== CHLRE_03g155001v5 – isoamylase in Chlamydomonas reinhardtii ==

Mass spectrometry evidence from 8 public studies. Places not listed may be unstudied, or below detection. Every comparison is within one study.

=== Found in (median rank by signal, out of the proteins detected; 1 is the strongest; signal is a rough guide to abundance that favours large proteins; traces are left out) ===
• cultured cells | rank 1300 of 3600 (7 studies, 900 to 2500)

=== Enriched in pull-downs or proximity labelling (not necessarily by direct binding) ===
• anti-HA pull-downs of plastid ribosomes (uL5c-HA) from Chlamydomonas reinhardtii CC-1690 cells vs anti-HA pull-downs from Chlamydomonas reinhardtii CC-1690 cells without HA-tagged protein; uL5c-HA pull-down vs untagged control, both after 15 min at 40 °C: quantified only in L5-HA 15 min heat (n=3)
• anti-HA pull-downs of plastid ribosomes (uL5c-HA) from Chlamydomonas reinhardtii CC-1690 cells vs anti-HA pull-downs from Chlamydomonas reinhardtii CC-1690 cells without HA-tagged protein; uL5c-HA pull-down vs untagged control, both after 180 min at 40 °C: quantified only in L5-HA 180 min heat (n=3)